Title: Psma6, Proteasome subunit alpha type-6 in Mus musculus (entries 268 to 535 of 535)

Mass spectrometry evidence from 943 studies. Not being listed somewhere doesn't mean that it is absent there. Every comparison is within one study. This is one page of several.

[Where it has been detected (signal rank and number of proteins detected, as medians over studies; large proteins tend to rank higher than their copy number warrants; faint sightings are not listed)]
- colon enterocytes	rank 420 of 1500 (1 study)
- glomerulus	rank 710 of 4200 (5 studies, 630 to 900)
- granulosa cells	rank 620 of 3200 (1 study)
- cerebellum	rank 650 of 3500 (12 studies, middle half 530 to 920)
- brown adipose tissue	rank 680 of 3800 (12 studies, middle half 560 to 790)
- pancreas	rank 770 of 4800 (4 studies, 530 to 900)
- flexor digitorum brevis muscle	rank 450 of 1700 (1 study)
- blood serum	rank 310 of 790 (2 studies, 170 to 450)
- right ventricle	rank 770 of 4800 (4 studies, 600 to 1200)
- neural progenitor cells	rank 540 of 2400 (3 studies, 320 to 620)
- kidney	rank 800 of 5100 (27 studies, middle half 690 to 890)
- alveolar type 2 cells	rank 680 of 3700 (1 study)
- EpH4 cells	rank 470 of 1800 (1 study)
- thalamus	rank 810 of 5200 (2 studies, 630 to 990)
- colon epithelial cells	rank 770 of 4700 (5 studies, 440 to 1300)
- middle cerebral artery	rank 370 of 1100 (1 study)
- hepatocytes	rank 710 of 3900 (5 studies, 320 to 2500)
- hematopoietic stem cells	rank 450 of 1500 (3 studies, 430 to 4000)
- lymph node fibroblastic reticular cells	rank 610 of 2800 (1 study)
- cecum	rank 760 of 4200 (1 study)
- mesangial cells	rank 690 of 3500 (1 study)
- blood plasma	rank 290 of 630 (12 studies, middle half 270 to 300)
- tibialis anterior muscle	rank 530 of 2000 (3 studies, 280 to 530)
- muscle satellite cells	rank 620 of 2700 (1 study)
- gonadal white adipocytes	rank 1000 of 7600 (1 study)
- glomerular endothelial cells	rank 760 of 4000 (1 study)
- brain endothelial cells	rank 730 of 3700 (6 studies, 410 to 870)
- medial prefrontal cortex	rank 590 of 2400 (1 study)
- heart infarct border zone	rank 650 of 2900 (1 study)
- skeletal muscle fibers	rank 490 of 1700 (2 studies, 360 to 620)
- corpus callosum	rank 870 of 5100 (2 studies, 860 to 880)
- cornea (Mus musculus with Homo sapiens)	rank 350 of 830 (1 study)
- superior mesenteric artery	rank 610 of 2400 (1 study)
- ML-1 cells	rank 1000 of 7000 (1 study)
- small mesenteric artery	rank 410 of 1100 (1 study)
- dorsal root ganglion macrophages	rank 540 of 1900 (1 study)
- gastrocnemius muscle	rank 660 of 2700 (7 studies, 250 to 1700)
- heart	rank 750 of 3500 (34 studies, middle half 590 to 920)
- myeloid-derived suppressor cells	rank 240 of 340 (1 study)
- MIN6 cells	rank 970 of 5600 (2 studies, 740 to 1200)
- cornea	rank 410 of 1000 (2 studies, 330 to 480)
- forebrain	rank 880 of 4700 (2 studies, 590 to 1200)
- oocytes	rank 580 of 2000 (8 studies, middle half 310 to 690)
- colon epithelium (Mus musculus with Citrobacter rodentium)	rank 1100 of 6300 (1 study)
- triceps brachii muscle	rank 600 of 2000 (1 study)
- calvaria	rank 910 of 4600 (1 study)
- nucleus accumbens	rank 560 of 1700 (4 studies, 500 to 590)
- cortical GFP-negative cells	rank 860 of 3900 (2 studies, 840 to 880)
- MC3T3 cells	rank 310 of 480 (1 study)
- Purkinje cells	rank 730 of 2600 (1 study)
- B16-F10 cells	rank 1200 of 7400 (1 study)
- hepatocellular carcinoma tumor	rank 480 of 1100 (1 study)
- cardiomyocytes	rank 620 of 1800 (3 studies, 520 to 770)
- kidney (Mus musculus with Mouse kidney parvovirus)	rank 660 of 2100 (1 study)
- femur	rank 890 of 3700 (2 studies, 470 to 1300)
- liver endothelial cells	rank 940 of 4100 (1 study)
- caudate putamen	rank 560 of 1500 (1 study)
- intestinal crypts	rank 940 of 4100 (1 study)
- forearm bone	rank 1200 of 6400 (1 study)
- heart left ventricle	rank 740 of 2500 (8 studies, middle half 610 to 780)
- motor cortex	rank 670 of 2100 (1 study)
- ventral mesencephalon	rank 570 of 1500 (1 study)
- Paneth cells (Mus musculus with Salmonella enterica)	rank 1000 of 4600 (1 study)
- hypothalamus	rank 950 of 3900 (9 studies, middle half 660 to 1000)
- KPK cells	rank 920 of 3700 (1 study)
- medial forebrain bundle	rank 590 of 1500 (1 study)
- quadriceps muscle	rank 860 of 3100 (3 studies, 810 to 1600)
- gonadal white adipose tissue	rank 500 of 1000 (1 study)
- mast cells	rank 1300 of 6600 (1 study)
- Paneth cells	rank 1100 of 4600 (1 study)
- type II pneumocytes	rank 640 of 1600 (1 study)
- aortic root	rank 800 of 2400 (1 study)
- feces	rank 510 of 990 (1 study)
- pelvis	rank 1300 of 6100 (1 study)
- muscle-tendon junction	rank 960 of 3400 (1 study)
- kidney abscess (Mus musculus with Staphylococcus aureus)	rank 770 of 2100 (1 study)
- primary hepatocytes	rank 1200 of 4900 (2 studies, 490 to 1900)
- gastric epithelial cells	rank 1100 of 4400 (1 study)
- tendon	rank 1000 of 3600 (1 study)
- TtT/GF cells	rank 770 of 2000 (1 study)
- cortical projection neurons	rank 670 of 1400 (1 study)
- ileum (Mus musculus with Schistosoma mansoni)	rank 600 of 1100 (1 study)
- RIL-175 cells	rank 820 of 1900 (1 study)
- kidney tubules	rank 1500 of 6100 (2 studies, 1400 to 1600)
- liver-recruited macrophages	rank 1300 of 4600 (1 study)
- cerebrospinal fluid	rank 900 of 2000 (2 studies, 750 to 1100)
- lacrimal gland	rank 770 of 1500 (1 study)
- kidney cortex	rank 890 of 1700 (2 studies, 800 to 990)
- pulmonary artery smooth muscle cells	rank 1000 of 2200 (1 study)
- aortic arch	rank 990 of 1900 (2 studies, 670 to 1300)
- KP-1 cells	rank 1400 of 3600 (1 study)
- abscess interface (Mus musculus with Staphylococcus aureus)	rank 1100 of 2200 (1 study)
- cecal contents (microbial community with Mus musculus)	rank 1100 of 1800 (1 study)
- full-grown oocytes	rank 1600 of 3200 (2 studies, 690 to 2500)
- renal proximal tubule cells	rank 1400 of 2000 (1 study)
- mixed forebrain culture	rank 2200 of 3300 (1 study)
- mini-oocytes	rank 3400 of 6000 (1 study)
- mammary xenograft tumor (Homo sapiens with Mus musculus)	rank 4900 of 8100 (1 study)

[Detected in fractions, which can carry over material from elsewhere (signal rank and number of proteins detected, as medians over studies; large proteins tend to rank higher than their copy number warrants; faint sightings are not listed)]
- macrophages, ribosomes	rank 33 of 1400 (1 study)
- C2C12 cells, nucleus	rank 96 of 5800 (1 study)
- SCLC cells, extracellular vesicles	rank 61 of 2300 (1 study)
- AML12 cells, extracellular vesicles	rank 22 of 240 (1 study)
- cortical cultures, culture medium (Mus musculus with Human alphaherpesvirus 1)	rank 73 of 2600 (1 study)
- C2C12 cells, extracellular vesicles	rank 36 of 540 (1 study)
- cortical cultures, culture medium	rank 84 of 2500 (1 study)
- bone marrow neutrophils, neutrophil extracellular traps (Mus musculus with SFTS virus)	rank 140 of 4200 (1 study)
- bone marrow neutrophils, neutrophil extracellular traps	rank 140 of 4600 (1 study)
- cortical neurons, membranes	rank 110 of 1900 (1 study)
- brain endothelial cells, extracellular vesicles	rank 170 of 4900 (1 study)
- embryonic tissues, ribosomes	rank 62 of 570 (1 study)
- cancer-associated fibroblasts, culture medium	rank 160 of 3400 (1 study)
- bone marrow-derived macrophages, culture medium	rank 95 of 1200 (1 study)
- neocortex, 80S ribosomes	rank 130 of 2200 (1 study)
- primary neurons, culture medium	rank 63 of 470 (1 study)
- embryonic fibroblasts, culture medium	rank 140 of 2300 (2 studies, 110 to 170)
- cerebral cortex, cytosol	rank 280 of 8200 (1 study)
- hippocampus, cytosol	rank 280 of 7800 (1 study)
- stem cells, chromatin	rank 210 of 4300 (1 study)
- mesothelial cells, cytosol	rank 210 of 4200 (1 study)
- C2C12 cells, cytoplasm	rank 280 of 6900 (1 study)
- gonadal white adipocytes, culture medium	rank 280 of 6900 (1 study)
- small intestinal epithelial cells, cytosol	rank 250 of 4900 (1 study)
- bone marrow c-Kit+ cells, culture medium	rank 110 of 1000 (1 study)
- embryonic stem cells, ribosome-associated proteins	rank 97 of 730 (1 study)
- small intestine, extracellular vesicles	rank 110 of 900 (1 study)
- MH-S cells, extracellular vesicles	rank 240 of 4300 (1 study)
- bone marrow, cytoplasm	rank 320 of 7300 (1 study)
- embryonic fibroblasts, cytoplasm	rank 170 of 2000 (1 study)
- bone marrow-derived macrophages, extracellular vesicles	rank 120 of 830 (1 study)
- brain endothelial cells, culture medium	rank 180 of 2000 (1 study)
- hepatocytes, culture medium	rank 160 of 1400 (1 study)
- pancreas, soluble fraction	rank 270 of 4000 (1 study)
- C2C12 myotubes, culture medium	rank 160 of 1200 (1 study)
- forebrain, ribosome-enriched fraction	rank 91 of 400 (1 study)
- RAW264.7 cells, culture medium	rank 120 of 680 (1 study)
- lung, extracellular vesicles	rank 240 of 2600 (1 study)
- pancreatic cancer cells, culture medium	rank 250 of 2800 (1 study)
- skeletal muscle, cytosol	rank 190 of 1500 (1 study)
- 9091 pancreatic cancer cells, culture medium	rank 260 of 2700 (1 study)
- frontal cortex, synaptosomes	rank 270 of 3000 (1 study)
- astrocytes, culture medium	rank 290 of 3400 (1 study)
- embryonic stem cells, cytosol	rank 290 of 3300 (1 study)
- cortical neuron neurites, neurites	rank 340 of 4500 (1 study)
- cortical neuron soma, soma	rank 390 of 5800 (1 study)
- lung, nuclear extract	rank 450 of 7400 (1 study)
- embryonic stem cells, ribosome pellet	rank 140 of 730 (1 study)
- embryonic fibroblasts, chromatin gradient fraction 2	rank 230 of 1900 (1 study)
- brain, extracellular vesicles	rank 250 of 2100 (3 studies, 170 to 520)
- neocortex, polysomes	rank 240 of 2000 (1 study)
- hepatic stellate cells, cytosol	rank 320 of 3100 (1 study)
- MC3T3-E1 cells, matrix vesicles	rank 240 of 1600 (1 study)
- mast cell intracellular traps, secretome	rank 130 of 440 (1 study)
- gastrocnemius muscle, soluble fraction	rank 400 of 4300 (1 study)
- cortical neurons, axons	rank 200 of 1100 (1 study)
- liver, membranes	rank 360 of 3500 (1 study)
- cytotoxic T cells, culture medium	rank 200 of 1000 (1 study)
- primary hepatocytes, culture medium	rank 330 of 2900 (1 study)
- retina, membranes	rank 410 of 4200 (1 study)
- liver, cytoplasm	rank 510 of 6600 (1 study)
- Tm1 cells, culture medium	rank 190 of 940 (1 study)
- MIN6 cells, culture medium	rank 210 of 1100 (1 study)
- hippocampus, soluble fraction	rank 260 of 1500 (1 study)
- Melan-a cells, culture medium	rank 200 of 850 (1 study)
- heart left ventricle, soluble fraction	rank 420 of 3800 (1 study)
- retina outer nuclear layer, outer nuclear layer	rank 390 of 3200 (1 study)
- testis, 80S ribosomes	rank 260 of 1400 (1 study)
- liver, nuclear extract	rank 590 of 6500 (1 study)
- brain microvessels, microvascular fragments	rank 700 of 9100 (1 study)
- kidney, nuclear extract	rank 630 of 7200 (1 study)
- cerebellar neurons, axons	rank 250 of 1100 (1 study)
- Neuro-2a cells, soluble fraction	rank 260 of 1300 (1 study)
- liver, extracellular vesicles	rank 280 of 1400 (1 study)
- retina photoreceptor segments, photoreceptor segments	rank 420 of 3000 (1 study)
- adipocytes, extracellular vesicles	rank 250 of 1000 (1 study)
- GT1-7 cells, mitochondria	rank 450 of 3400 (1 study)
- splenic dendritic cells, intracellular compartment	rank 300 of 1500 (1 study)
- GT1-7 cells, light organelle pellet	rank 460 of 3500 (1 study)
- MC38 cells, culture medium	rank 330 of 1800 (1 study)
- striatum, extracellular vesicles	rank 230 of 790 (1 study)
- liver, post-nuclear supernatant	rank 500 of 3800 (1 study)
- primary myoblasts, cytoplasm	rank 510 of 3800 (1 study)
- tail tendon, soluble fraction	rank 440 of 2600 (1 study)
- embryonic fibroblasts, membranes	rank 530 of 3700 (1 study)
- induced regulatory T cells, cell surface	rank 440 of 2400 (1 study)
- 8661 pancreatic cancer cells, culture medium	rank 480 of 2600 (1 study)
- cerebral cortex, synaptosomes	rank 750 of 6400 (2 studies, 720 to 790)
- E0771 LM2 cells, plasma membrane	rank 550 of 3300 (1 study)
- striatum, synaptosomes	rank 960 of 7800 (1 study)
- reprogrammed hepatocytes, culture medium	rank 450 of 1700 (1 study)
- skeletal muscle, insoluble fraction	rank 480 of 1800 (1 study)
- small intestinal epithelial cells, membranes	rank 930 of 6400 (1 study)
- embryonic stem cells, nucleus	rank 700 of 3600 (2 studies, 520 to 890)
- T-cell blasts, T-cell immunological synaptosomes	rank 680 of 3300 (1 study)
- hippocampus, synaptosomes	rank 840 of 4900 (4 studies, 770 to 1400)
- skeletal muscle, soluble fraction	rank 680 of 3100 (1 study)
- inferior colliculus, synaptosome-enriched P2 fraction	rank 840 of 4700 (1 study)
- brain, synaptoneurosomes	rank 860 of 4300 (1 study)
- striatum synaptosomes, synaptosomes	rank 680 of 2500 (1 study)
- dental epithelium, nucleus	rank 600 of 2000 (1 study)
- T-cell blasts, exosomes	rank 750 of 3100 (1 study)
- spinal cord, insoluble fraction	rank 830 of 3800 (1 study)
- bone marrow, membranes	rank 1300 of 8500 (1 study)
- striatum, synaptic membranes	rank 710 of 2400 (1 study)
- liver, nucleus	rank 760 of 2800 (1 study)
- mesothelial cells, membranes	rank 1100 of 6000 (1 study)
- heart, membranes	rank 910 of 3800 (2 studies, 500 to 1300)
- iKras PDAC cells, OOPS organic phase	rank 790 of 2600 (1 study)
- heart, mitochondria	rank 860 of 3000 (1 study)
- synaptosomes	rank 880 of 3000 (1 study)
- cerebral cortex, synaptoneurosomes	rank 1900 of 8600 (1 study)

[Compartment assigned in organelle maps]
- proteasome	kidney, liver, tibialis anterior muscle, E14TG2a cells
- cytosol	RAW264.7 cells

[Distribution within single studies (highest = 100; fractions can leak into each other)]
- spleen 100, thymus 96, lung 34, kidney 4
- liver 100, brain 57, kidney 55
- gonadal adipose tissue 100, subcutaneous white adipose tissue 96, skeletal muscle 92, heart 83, down to kidney 45
- fractions of neural stem cells: cytosol 100, whole 50, nucleus 12
- fractions of 4T1 cells: 2800 g pellet 100, small extracellular vesicles 73, large extracellular vesicles 62, blebbisomes 38, down to motile vesicles 32

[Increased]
- adipocyte-derived extracellular vesicles from epididymal white adipose tissue of male C57BL/6J mice, isolated by size-exclusion chromatography; obese vs lean mice, SEC-isolated AdEVs: 2.2× (n=4)
- blastocysts from C57BL/6J female x PWK/PhJ male mice, cultured in vitro from 8-cell embryos vs full-grown oocytes of C57BL/6J female mice; blastocyst vs full-grown oocyte: 1.8× (n=2)
- blood plasma of male C57BL/6J mice; high-fat diet vs chow diet, both without exercise: 2.5× (n=11)
- TCA/acetone-precipitated serum of adult male DBA/2 mice; malaria-associated ARDS at 7 days post-infection vs uninfected control: 3.7× (n=4)
- TCA/acetone-precipitated serum of adult male DBA/2 mice; malaria-associated ARDS at 9 days post-infection vs uninfected control: 5.4× (n=4)
- cerebellar synaptosomes of postnatal day 14 mice; Cstb knockout vs wild type: 1.7× (n=5)
- ribosome-associated proteins enriched by RAPIDASH from mouse E14 embryonic stem cells vs ribosome-containing sucrose cushion pellet from mouse E14 embryonic stem cells; RAPIDASH eluate vs sucrose cushion pellet: 1.6× (n=3)
- hearts of 26-day-old Bud23 fl/fl mice; Bud23 knockout (Mck-Cre) vs Cre-negative littermate control: 1.6× (n=3)
- heart tissue of mice; heterozygous Chchd10 mutant knock-in vs wild type: 1.4× (n=4)
- cytoplasmic fraction of livers from 3-month-old C57BL/6 mice; hepatocyte-specific Atg7 knockout vs control: 1.6×
- cultured primary mouse mast cells; IgE, IL-4 and IL-33 vs untreated: 1.6× (n=4)
- matrix vesicles isolated from extracellular matrix of MC3T3-E1 mouse osteoblast cultures; day 21 vs day 7 of osteogenic differentiation: 1.3× (n=3)
- detergent-insoluble fraction of mouse Neuro-2a neuroblastoma cells; 2.5 µM MG132 vs DMSO, 8 h: 3.8× (n=3)
- detergent-insoluble fraction of mouse Neuro-2a neuroblastoma cells; 5 µM MG132 vs DMSO, 8 h: 5.9× (n=3)
- phagosomes isolated from RAW264.7 mouse macrophages; IFN-γ activation vs resting: 2.6× (n=3)

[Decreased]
- splenic follicular B cells from mice, sorted and activated in culture with anti-IgM and IL-4 for 24 h; Myc knockout vs control: 1.5× (n=3)
- brown adipose tissue of mice; 12 weeks high-fat diet vs chow diet, in wild type: 1.4× (n=4)
- mouse embryonic fibroblasts and early iPSC colonies during reprogramming with Yamanaka factors; CYLD-deficient vs wild-type, day 3 of reprogramming: 1.5× (n=3)
- mouse embryonic fibroblasts and early iPSC colonies during reprogramming with Yamanaka factors; CYLD-deficient vs wild-type, day 4 of reprogramming: 1.9× (n=3)
- epididymal visceral white adipose tissue of mice; 8 weeks high-fat diet vs 8 weeks regular chow: 1.6× (n=5)
- epididymal visceral white adipose tissue of mice; 4 weeks high-fat diet then 4 weeks chow vs 8 weeks regular chow: 1.7× (n=5)
- extracellular vesicles from J774 mouse macrophage cultures; Coxiella burnetii infection vs uninfected: 1.6×
- mitochondria isolated from liver of adult C3H/HeJ mice; DEN-induced tumor vs saline-treated liver: 1.6× (n=8)
- liver of adult C57BL/6 mice; NRF1 knockout vs control: 1.8× (n=12)
- oocyte-like cells (mini-oocytes) induced in culture from mouse embryonic stem cells vs fully grown oocytes collected from ovaries of mice; 4F mini-oocytes (day 21) vs in vivo fully grown oocytes: 1.6× (n=3)

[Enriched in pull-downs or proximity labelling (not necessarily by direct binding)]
- immunoprecipitates from the cytoplasmic fraction of mouse B16 melanoma cells; anti-EZH2 pull-down vs IgG control: 2.3× (n=3)
- immunoprecipitates from mouse C2C12 myoblasts transfected with CPEB1-mVenus; anti-mVenus IP of CPEB1-mVenus vs IgG control IP: quantified only in WT CPEB1 IP (n=2)
- BiCAP GFP-trap pull-downs of FAM134B1-Venus fragment complexes from C2C12 myotubes; doxycycline-induced V2 complementation vs no doxycycline: 4.2× (n=4)
- BiCAP GFP-trap pull-downs of FAM134B1-Venus fragment complexes from C2C12 myotubes; FAM134B1/FAM134B2 complex pull-down vs uninduced control: 3.4× (n=4)
- affinity pull-downs from cultured mouse cells; wild-type bait pull-down vs control pull-down: 2.2× (n=3)
- affinity pull-downs from cultured mouse cells; TBK1 pull-down vs GFP alone: 2× (n=8)
- affinity pull-downs from cultured mouse cells; TUBA4A pull-down vs GFP alone: 3.5× (n=8)
- anti-FLAG pull-downs from Eif4a2-knockout mouse embryonic stem cells; FLAG-Eif4a2 PTC pull-down vs empty FLAG vector: 2.8× (n=3)
- pull-downs with avidin beads from mouse liver lysate; RACK2 pull-down vs beads without RACK2: 68× (n=2)
- anti-HA pull-downs from IFN-γ-stimulated mGBP2-knockout mouse embryonic fibroblasts; HA-mGBP2 pull-down vs empty vector pull-down, both infected with Toxoplasma gondii ME49 for 2 h: 3.2× (n=5)
- nucleic acid affinity pull-downs from lysates of mouse RAW 264.7 macrophages; poly(A:U) vs poly(U): 2.2× (n=4)

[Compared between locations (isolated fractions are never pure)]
- extracellular vesicles from mouse 4T1 breast cancer cells; MoVes vs small EVs: 2× lower (n=3)
- extracellular vesicles from mouse 4T1 breast cancer cells; MoVes vs large EVs: 2.2× lower (n=3)
- Mus musculus; brain capillary fraction vs whole brain lysate: 2.6× lower (n=4)
- Mus musculus synaptic membranes; cerebellum vs hippocampus, males: 2.2× higher (n=4)
- Mus musculus nuclear extract; kidney vs liver, ZT7: 1.7× lower (n=3)
- Mus musculus; liver vs brain: 1.5× higher (n=2)
- Mus musculus liver; pericentric heterochromatin vs whole nuclei, liver: 16× lower (n=3)
- Mus musculus; liver vs brain: 1.7× higher (n=2)
- Mus musculus; lung vs kidney: 7.5× higher (n=3)
- mouse neural stem cells; nucleus vs whole cell input: 4.3× lower (n=4)
- mouse neural stem cells; nucleus vs cytosol: 8.9× lower (n=4)
- Mus musculus T-cell blasts; TIS vs parental cell lysate: 1.8× lower (n=3)
- Mus musculus T-cell blasts; TIS vs parental cell lysate: 2× lower (n=3)

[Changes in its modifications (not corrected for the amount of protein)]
- K102 ubiquitylation (GlyGly on lysine) (Q9QUM9): tibialis anterior muscle of adult C57BL/6 mice electroporated with plasmid; MuRF1 overexpression vs empty vector control: 4.4× higher (n=4)
- Y159 phosphotyrosine (Q9QUM9): mouse NMuMG mammary epithelial cells stably expressing the indicated construct; Fgfr2 lacking exon 18 vs full-length Fgfr2: 2.2× higher (n=3)